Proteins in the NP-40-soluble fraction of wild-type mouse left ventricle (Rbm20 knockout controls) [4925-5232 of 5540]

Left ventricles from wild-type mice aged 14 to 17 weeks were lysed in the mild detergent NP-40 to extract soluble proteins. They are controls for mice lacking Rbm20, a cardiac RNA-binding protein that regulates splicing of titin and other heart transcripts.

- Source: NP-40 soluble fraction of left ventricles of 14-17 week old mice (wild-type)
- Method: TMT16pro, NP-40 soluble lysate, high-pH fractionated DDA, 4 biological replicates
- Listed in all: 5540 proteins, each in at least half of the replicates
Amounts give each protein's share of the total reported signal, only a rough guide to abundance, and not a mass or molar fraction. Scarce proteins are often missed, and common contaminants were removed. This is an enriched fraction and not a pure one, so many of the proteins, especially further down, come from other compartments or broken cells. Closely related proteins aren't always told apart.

- Mdc1	5.5 ppm, annotated in: nucleus and chromosome
- Mthfsd	5.5 ppm
- Traf7	5.5 ppm, annotated in: cytoplasmic vesicle and cytoplasm
- Kgd4	5.5 ppm, annotated in: mitochondrion
- Vps26c	5.4 ppm, annotated in: endosome
- Gstm4	5.4 ppm, annotated in: cytoplasm
- P01843, Ig lambda-1 chain C region	5.4 ppm
- Adss2	5.4 ppm, annotated in: cytoplasm and mitochondrion
- Lin7c	5.4 ppm, annotated in: cell membrane and basolateral cell membrane
- Cemip2	5.4 ppm, annotated in: cell membrane
- Mllt6	5.4 ppm
- Dmap1	5.4 ppm, annotated in: nucleus and cytoplasm
- Tubgcp3	5.4 ppm, annotated in: cytoplasm and cytoskeleton
- Cmc2	5.4 ppm, annotated in: mitochondrion
- Dpysl5	5.4 ppm, annotated in: cytoplasm
- Irs1	5.4 ppm, annotated in: cytoplasm and nucleus
- Sulf1	5.4 ppm, annotated in: endoplasmic reticulum and Golgi
- Ttc12	5.4 ppm, annotated in: cytoplasm
- Mlf1	5.4 ppm, annotated in: cytoplasm and nucleus
- Znf260	5.3 ppm, annotated in: nucleus
- Lyplal1	5.3 ppm, annotated in: cytoplasm and cytosol
- Lgmn	5.3 ppm, annotated in: lysosome
- Dnajc17	5.3 ppm, annotated in: cytoplasm and nucleus
- Amy1	5.3 ppm, annotated in: secreted
- Zyg11b	5.3 ppm
- Coq2	5.3 ppm, annotated in: mitochondrion
- Stap2	5.3 ppm, annotated in: cytoplasm and membrane
- Rgn	5.3 ppm, annotated in: cytoplasm
- Nedd8	5.3 ppm, annotated in: nucleus
- Zfp91	5.3 ppm, annotated in: nucleus
- Gnb4	5.3 ppm
- Ceacam1	5.2 ppm, annotated in: cell membrane and lateral cell membrane
- Comtd1	5.2 ppm, annotated in: membrane
- Mettl18	5.2 ppm, annotated in: cytoplasm and cytosol
- Phf24	5.2 ppm
- Bbs7	5.2 ppm, annotated in: cell projection and cilium membrane
- Serac1	5.2 ppm, annotated in: mitochondrion and endoplasmic reticulum
- Ing4	5.2 ppm, annotated in: nucleus
- Bmal1	5.2 ppm, annotated in: nucleus and cytoplasm
- Impdh1	5.2 ppm, annotated in: cytoplasm and nucleus
- Atg2b	5.2 ppm, annotated in: preautophagosomal structure membrane and lipid droplet
- Rfc5	5.2 ppm, annotated in: nucleus
- Fig4	5.2 ppm, annotated in: endosome membrane
- Dhcr7	5.2 ppm, annotated in: endoplasmic reticulum
- Trit1	5.1 ppm, annotated in: mitochondrion and cytoplasm
- Arhgap45	5.1 ppm, annotated in: cytoplasm and cell projection
- Sra1	5.1 ppm, annotated in: nucleus and cytoplasm
- Dusp23	5.1 ppm, annotated in: cytoplasm and cytosol
- Mlx	5.1 ppm, annotated in: cytoplasm and nucleus
- Mapk8	5.1 ppm, annotated in: cytoplasm and nucleus
- Ptpra	5.1 ppm, annotated in: cell membrane and cell junction
- Ddx20	5.1 ppm, annotated in: cytoplasm and nucleus
- Ap4b1	5.1 ppm, annotated in: Golgi
- Kbtbd11	5.1 ppm
- Tra2a	5.1 ppm, annotated in: nucleus
- Ccdc50	5.1 ppm, annotated in: cytoplasm
- Mrpl23	5.1 ppm, annotated in: mitochondrion
- Trim12c	5.1 ppm
- Mcm6	5.1 ppm, annotated in: nucleus and chromosome
- Pdzrn3	5.1 ppm, annotated in: synapse and cytoplasm
- Myadml2	5.1 ppm, annotated in: membrane
- Pef1	5.1 ppm, annotated in: cytoplasm and endoplasmic reticulum
- Irgq	5.1 ppm, annotated in: lysosome and cytoplasmic vesicle
- Xxylt1	5 ppm, annotated in: endoplasmic reticulum
- Marcksl1	5 ppm, annotated in: cytoplasm and cytoskeleton
- Rab30	5 ppm, annotated in: membrane and Golgi
- Msto1	5 ppm, annotated in: mitochondrion and cytoplasm
- Ckmt1	5 ppm, annotated in: mitochondrion
- Tbc1d10a	5 ppm, annotated in: cell projection and microvillus
- Fastk	5 ppm, annotated in: mitochondrion
- Nbn	5 ppm, annotated in: nucleus and chromosome
- Chchd10	5 ppm
- Mff	5 ppm, annotated in: mitochondrion and peroxisome
- Crtap	5 ppm, annotated in: secreted and extracellular space
- Mterf1b	5 ppm, annotated in: mitochondrion
- Yrdc	5 ppm, annotated in: cytoplasm and mitochondrion
- Kctd18	5 ppm
- Igfbp7	5 ppm, annotated in: secreted
- Ptp4a3	5 ppm, annotated in: cell membrane and early endosome
- Crkl	5 ppm
- Edem3	5 ppm, annotated in: endoplasmic reticulum
- Aldh3a1	5 ppm, annotated in: cytoplasm
- Sumf1	4.9 ppm, annotated in: endoplasmic reticulum
- Gtpbp8	4.9 ppm
- Ints9	4.9 ppm, annotated in: nucleus and cytoplasm
- Tecpr2	4.9 ppm
- Cfp	4.9 ppm, annotated in: secreted
- Ccdc88a	4.9 ppm, annotated in: cell membrane and cytoplasm
- Narf	4.9 ppm, annotated in: nucleus
- Nadsyn1	4.9 ppm
- Znf148	4.9 ppm, annotated in: nucleus
- Rabepk	4.9 ppm, annotated in: cytoplasm and endosome membrane
- Kdr	4.9 ppm, annotated in: cell junction and endoplasmic reticulum
- Ncor2	4.9 ppm, annotated in: nucleus
- Hat1	4.9 ppm, annotated in: nucleus and mitochondrion
- Pdia2	4.9 ppm, annotated in: endoplasmic reticulum
- Znf207	4.9 ppm, annotated in: nucleus and chromosome
- Trabd	4.8 ppm
- Rp1l1	4.8 ppm, annotated in: cytoplasm and cytoskeleton
- Smoc1	4.8 ppm, annotated in: secreted and extracellular space
- Senp3	4.8 ppm, annotated in: nucleus and nucleolus
- Skp1	4.8 ppm
- Vps28	4.7 ppm, annotated in: cell membrane and late endosome membrane
- Znf592	4.7 ppm, annotated in: nucleus
- Bsdc1	4.7 ppm
- Tomm20	4.7 ppm, annotated in: mitochondrion
- Chd7	4.7 ppm, annotated in: nucleus
- Timm8b	4.7 ppm, annotated in: mitochondrion
- Kiaa0319l	4.7 ppm, annotated in: cytoplasmic granule membrane and Golgi
- Pard3	4.7 ppm, annotated in: cytoplasm and endomembrane system
- Brd7	4.7 ppm, annotated in: nucleus and chromosome
- Klhl30	4.7 ppm
- Tradd	4.7 ppm, annotated in: nucleus and cytoplasm
- Stat2	4.7 ppm, annotated in: cytoplasm and nucleus
- Emc4	4.7 ppm, annotated in: endoplasmic reticulum
- Tec	4.6 ppm, annotated in: cytoplasm and cell membrane
- Lgals3bp	4.6 ppm, annotated in: secreted and extracellular space
- Ndufaf8	4.6 ppm, annotated in: mitochondrion
- Fam13a	4.6 ppm
- Prkn	4.6 ppm, annotated in: cytoplasm and cytosol
- Ulk1	4.6 ppm, annotated in: cytoplasm and cytosol
- Aar2	4.6 ppm
- Nudcd2	4.6 ppm, annotated in: chromosome and centromere
- Gck	4.6 ppm, annotated in: cytoplasm and nucleus
- Itfg1	4.6 ppm, annotated in: secreted and membrane
- Sos2	4.6 ppm
- Crocc	4.6 ppm, annotated in: cytoplasm and cytoskeleton
- Ell	4.6 ppm, annotated in: nucleus and cajal body
- mt-Nd2	4.6 ppm, annotated in: mitochondrion
- Pamr1	4.6 ppm, annotated in: secreted
- Cd44	4.6 ppm, annotated in: cell membrane and cell projection
- Dennd1b	4.6 ppm, annotated in: cytoplasm and cytosol
- Amfr	4.5 ppm, annotated in: endoplasmic reticulum
- Sec63	4.5 ppm, annotated in: endoplasmic reticulum
- Pbld2	4.5 ppm
- Ptk7	4.5 ppm, annotated in: membrane and cell junction
- Rprd1a	4.5 ppm, annotated in: nucleus
- Dmwd	4.5 ppm, annotated in: cytoplasm and nucleus
- Maf1	4.5 ppm, annotated in: nucleus and cytoplasm
- Rps19bp1	4.5 ppm, annotated in: nucleus and nucleolus
- Pi16	4.5 ppm, annotated in: secreted
- Ripk1	4.5 ppm, annotated in: cytoplasm and cell membrane
- N4bp1	4.5 ppm, annotated in: cytoplasm and cytosol
- Rgl3	4.5 ppm
- Kdm5a	4.5 ppm, annotated in: nucleus and nucleolus
- Sirpa	4.5 ppm, annotated in: membrane
- Rcor3	4.5 ppm, annotated in: nucleus
- Ube3b	4.5 ppm, annotated in: postsynaptic density
- Zfp651	4.4 ppm
- Cox7b	4.4 ppm, annotated in: mitochondrion
- Sec11a	4.4 ppm, annotated in: endoplasmic reticulum
- Angptl2	4.4 ppm, annotated in: secreted
- Sema3b	4.4 ppm, annotated in: secreted
- Katna1	4.4 ppm, annotated in: cytoplasm and midbody
- Vps50	4.4 ppm, annotated in: recycling endosome and membrane
- Arl14ep	4.4 ppm, annotated in: cytoplasm
- Pja2	4.4 ppm, annotated in: cytoplasm and cell membrane
- Nek3	4.4 ppm, annotated in: cytoplasm and cell projection
- Rassf8	4.4 ppm
- Rcn1	4.4 ppm, annotated in: endoplasmic reticulum
- Lrch3	4.4 ppm, annotated in: cytoplasm
- Leo1	4.4 ppm, annotated in: nucleus
- Kifap3	4.4 ppm
- Dip2a	4.4 ppm, annotated in: cell membrane and mitochondrion
- Ankrd44	4.4 ppm
- Gdap2	4.3 ppm
- Grk6	4.3 ppm, annotated in: membrane
- Phka2	4.3 ppm, annotated in: cell membrane
- R3hdm2	4.3 ppm, annotated in: nucleus
- Mif4gd	4.3 ppm, annotated in: cytoplasm and nucleus
- Asb4	4.3 ppm, annotated in: cytoplasm
- Plxdc1	4.3 ppm, annotated in: cell membrane and cell junction
- Iap	4.3 ppm
- Rab6b	4.3 ppm, annotated in: Golgi and endoplasmic reticulum
- Cnot6l	4.3 ppm, annotated in: cytoplasm and nucleus
- Lancl3	4.3 ppm
- Son	4.3 ppm, annotated in: nucleus
- Pigo	4.3 ppm, annotated in: endoplasmic reticulum
- Mettl2	4.3 ppm, annotated in: cytoplasm
- Usp20	4.3 ppm, annotated in: cytoplasm and endoplasmic reticulum
- Fam76a	4.3 ppm
- Aida	4.2 ppm
- Pyurf	4.2 ppm, annotated in: mitochondrion
- Klhdc1	4.2 ppm, annotated in: cytoplasm and cytosol
- Farp1	4.2 ppm, annotated in: cell membrane and synapse
- Adamtsl5	4.2 ppm
- Pum3	4.2 ppm, annotated in: nucleus and nucleolus
- Morc3	4.2 ppm, annotated in: nucleus and nucleoplasm
- Myl6	4.2 ppm
- Ampd2	4.2 ppm
- Sap30l	4.2 ppm, annotated in: nucleus and nucleolus
- Basp1	4.2 ppm, annotated in: cell membrane and cell projection
- Ifi207	4.2 ppm
- Rgp1	4.2 ppm, annotated in: cytoplasm and cytosol
- Fcgr2	4.2 ppm, annotated in: cell membrane and cytoplasm
- Magi2	4.2 ppm, annotated in: cytoplasm and late endosome
- Ddah2	4.2 ppm, annotated in: cytoplasm and mitochondrion
- Nt5dc1	4.2 ppm
- Rnd3	4.2 ppm, annotated in: Golgi
- Akap5	4.2 ppm, annotated in: postsynaptic recycling endosome membrane and cell projection
- Far1	4.1 ppm, annotated in: peroxisome
- Spin1	4.1 ppm, annotated in: nucleus and cytoplasm
- Colec11	4.1 ppm, annotated in: secreted
- Dop1b	4.1 ppm, annotated in: early endosome membrane and Golgi
- Hdac10	4.1 ppm, annotated in: cytoplasm and nucleus
- Scaf1	4.1 ppm, annotated in: nucleus
- Map2k7	4.1 ppm, annotated in: nucleus and cytoplasm
- Eps15	4.1 ppm, annotated in: cytoplasm and cell membrane
- Wiz	4.1 ppm, annotated in: nucleus
- Dtx2	4.1 ppm, annotated in: cytoplasm and nucleus
- Dnm3	4.1 ppm, annotated in: cytoplasm and cytoskeleton
- Ubp1	4.1 ppm, annotated in: nucleus
- Ighv1-15	4.1 ppm
- Map2k5	4.1 ppm, annotated in: cytoplasm
- Heatr5b	4.1 ppm, annotated in: cytoplasm and perinuclear region
- Crym	4.1 ppm, annotated in: cytoplasm
- Nav2	4.1 ppm
- Fbxo38	4.1 ppm, annotated in: cytoplasm and cytosol
- Ccnd1	4 ppm, annotated in: nucleus and cytoplasm
- Golim4	4 ppm, annotated in: Golgi and endosome membrane
- Slc38a3	4 ppm, annotated in: cell membrane and basolateral cell membrane
- Igkv8-19	4 ppm
- Vps9d1	4 ppm
- Pten	4 ppm, annotated in: cytoplasm and nucleus
- Pld4	4 ppm, annotated in: endoplasmic reticulum and Golgi
- Emc6	4 ppm, annotated in: endoplasmic reticulum
- Lamtor2	4 ppm, annotated in: late endosome membrane and lysosome
- Usp38	4 ppm, annotated in: cytoplasm and nucleus
- Ap1g2	4 ppm, annotated in: Golgi and cytoplasmic vesicle membrane
- Tsen2	4 ppm, annotated in: nucleus and nucleolus
- Mcm5	4 ppm, annotated in: nucleus and chromosome
- Ddx24	4 ppm, annotated in: cytoplasm and nucleus
- Atr	4 ppm, annotated in: nucleus and chromosome
- Med14	4 ppm, annotated in: nucleus
- Ogfrl1	4 ppm
- Purg	4 ppm, annotated in: nucleus
- Tubal3	4 ppm, annotated in: cytoplasm and cytoskeleton
- Ube2q1	3.9 ppm, annotated in: nucleus and cell projection
- Samd1	3.9 ppm, annotated in: nucleus and chromosome
- Cers2	3.9 ppm, annotated in: endoplasmic reticulum
- Pwwp3a	3.9 ppm, annotated in: nucleus
- Kcnj2	3.9 ppm, annotated in: cell membrane and sarcolemma
- Ednra	3.9 ppm, annotated in: cell membrane
- Ube2j1	3.9 ppm, annotated in: endoplasmic reticulum
- Tom1l1	3.9 ppm, annotated in: Golgi and endosome membrane
- Prdm16	3.9 ppm, annotated in: nucleus and cytoplasm
- Ldlrap1	3.9 ppm, annotated in: cytoplasm
- Rasl12	3.9 ppm
- Rac2	3.9 ppm, annotated in: cytoplasm and membrane
- Ascc2	3.9 ppm, annotated in: nucleus
- Slc25a32	3.9 ppm, annotated in: mitochondrion
- Daglb	3.8 ppm, annotated in: cell membrane
- Loxl1	3.8 ppm, annotated in: secreted and extracellular space
- Neu1	3.8 ppm, annotated in: lysosome and cell membrane
- Myg1	3.8 ppm, annotated in: nucleus and nucleoplasm
- Specc1	3.8 ppm, annotated in: nucleus and membrane
- Smarce1	3.8 ppm, annotated in: nucleus
- Cnn3	3.8 ppm
- Pex14	3.8 ppm, annotated in: peroxisome
- Tubb4a	3.8 ppm, annotated in: cytoplasm and cytoskeleton
- Ctbs	3.8 ppm, annotated in: lysosome
- Dclk1	3.8 ppm
- Tbc1d16	3.8 ppm
- Sap30bp	3.8 ppm, annotated in: nucleus
- Hps6	3.8 ppm, annotated in: microsome membrane and cytoplasm
- Aacs	3.8 ppm, annotated in: cytoplasm and cytosol
- Scaf11	3.8 ppm
- Ercc3	3.8 ppm, annotated in: nucleus
- Dhx38	3.8 ppm
- Tmem53	3.8 ppm, annotated in: nucleus
- Pip4p2	3.8 ppm, annotated in: late endosome membrane and lysosome
- Dok7	3.7 ppm, annotated in: cell membrane and synapse
- Bmp2k	3.7 ppm, annotated in: nucleus
- Prpf40b	3.7 ppm, annotated in: nucleus
- Jam2	3.7 ppm, annotated in: cell membrane and cell junction
- Dvl3	3.7 ppm, annotated in: cytoplasm
- Smyd3	3.7 ppm, annotated in: cytoplasm and nucleus
- Matn2	3.7 ppm, annotated in: secreted
- Kalrn	3.7 ppm, annotated in: cytoplasm and cytoskeleton
- Commd4	3.7 ppm, annotated in: cytoplasm and nucleus
- Zyx	3.7 ppm, annotated in: cytoplasm and cytoskeleton
- Pno1	3.7 ppm, annotated in: nucleus and nucleolus
- Zfp384	3.7 ppm
- Nav1	3.7 ppm, annotated in: cytoplasm and cytoskeleton
- Atp23	3.7 ppm
- Rassf3	3.7 ppm, annotated in: cytoplasm and cytoskeleton
- Tmtc3	3.7 ppm, annotated in: membrane and endoplasmic reticulum
- Dync2i2	3.7 ppm, annotated in: cytoplasm and cytoskeleton
- Arhgef10	3.7 ppm
- Evi5l	3.7 ppm
- Gng12	3.6 ppm, annotated in: cell membrane
- Ndufb2	3.6 ppm, annotated in: mitochondrion
- Sun2	3.6 ppm, annotated in: nucleus and endosome membrane
- Dus4l	3.6 ppm
- Tbc1d13	3.6 ppm, annotated in: membrane and cytoplasm
- Mapk7	3.6 ppm, annotated in: cytoplasm and nucleus
- Trim65	3.6 ppm, annotated in: cytoplasm
- Gpx8	3.6 ppm, annotated in: membrane
- Ssu72	3.6 ppm, annotated in: nucleus and cytoplasm
- Mpv17	3.6 ppm, annotated in: mitochondrion
- Tmed1	3.6 ppm, annotated in: cell membrane and endoplasmic reticulum
- Klhdc3	3.6 ppm, annotated in: cytoplasm
- Ephb4	3.6 ppm, annotated in: cell membrane
- Srp9	3.6 ppm, annotated in: cytoplasm
- Epb41l1	3.6 ppm, annotated in: cytoplasm and cytoskeleton
- Dpp7	3.5 ppm, annotated in: lysosome and cytoplasmic vesicle
- Adar	3.5 ppm, annotated in: cytoplasm and nucleus
- Cav2	3.5 ppm, annotated in: nucleus and cytoplasm